## Luciferin 4-monooxygenase (pdgy), Drosophila melanogaster

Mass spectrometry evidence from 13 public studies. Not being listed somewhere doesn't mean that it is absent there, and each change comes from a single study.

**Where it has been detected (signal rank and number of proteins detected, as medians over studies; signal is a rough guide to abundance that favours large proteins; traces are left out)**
- head — #790 of 5300 (3 studies, 680 to 1100)
- flight muscle — #520 of 2200 (1 study)
- whole body — #850 of 4300 (2 studies, 760 to 930)
- prepupa — #1200 of 6900 (1 study)
- midgut — #930 of 1900 (2 studies, 780 to 1100)
- larva — #1600 of 5100 (2 studies, 1200 to 2000)
- testis — #2000 of 5700 (1 study)

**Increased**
- fat body of third instar Drosophila melanogaster larvae | POLγ exonuclease-deficient mtDNA mutator vs tamas wild-type control | 2.8x (n=4)
- dissected guts of adult male Drosophila melanogaster | P. entomophila infection (16 h) vs uninfected | 1.5x (n=5)

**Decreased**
- wing imaginal discs of third-instar larvae of Drosophila melanogaster | RpS3 heterozygous mutant vs wild type | 2x (n=3)

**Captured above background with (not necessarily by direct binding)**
- NeutrAvidin pull-downs of biotinylated proteins from fat body of Drosophila melanogaster larvae 6 h after wing imaginal disc ablation | Golgi Mgat2-TurboID vs cytosolic V5-TurboID labeling | 43x (n=3)
- NeutrAvidin pull-downs of biotinylated proteins from fat body of Drosophila melanogaster larvae 6 h after wing imaginal disc ablation | ER BirA*G3-ER vs cytosolic V5-TurboID labeling | 47x (n=3)
- NeutrAvidin pull-downs of biotinylated proteins from fat body of Drosophila melanogaster larvae 0 h after wing imaginal disc ablation | Golgi Mgat2-TurboID vs cytosolic V5-TurboID labeling | 9.7x (n=3)
- NeutrAvidin pull-downs of biotinylated proteins from fat body of Drosophila melanogaster larvae 0 h after wing imaginal disc ablation | ER BirA*G3-ER vs cytosolic V5-TurboID labeling | 19x (n=3)
- NeutrAvidin pull-downs of biotinylated proteins from fat body of Drosophila melanogaster larvae 0 h after wing imaginal disc ablation | Golgi Mgat2-TurboID vs lacZ without TurboID | 4.4x (n=3)